Title: petC Cytochrome b6-f complex iron-sulfur subunit, chloroplastic in Triticum aestivum [Q7X9A6]

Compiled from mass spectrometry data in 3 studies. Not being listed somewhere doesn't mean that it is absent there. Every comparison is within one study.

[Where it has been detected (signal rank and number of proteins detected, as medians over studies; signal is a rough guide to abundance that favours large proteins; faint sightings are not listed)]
leaf: rank 64 of 2100 (2 studies, 40 to 89)

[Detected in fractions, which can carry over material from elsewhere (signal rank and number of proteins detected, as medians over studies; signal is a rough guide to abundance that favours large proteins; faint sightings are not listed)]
leaf, chloroplasts: rank 12 of 550 (1 study)

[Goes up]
drought (20% PEG-6000, 8 days) vs control — leaves of hydroponically grown wheat seedlings (cultivar Leningradskaya 6) — 1.3-fold (n=3)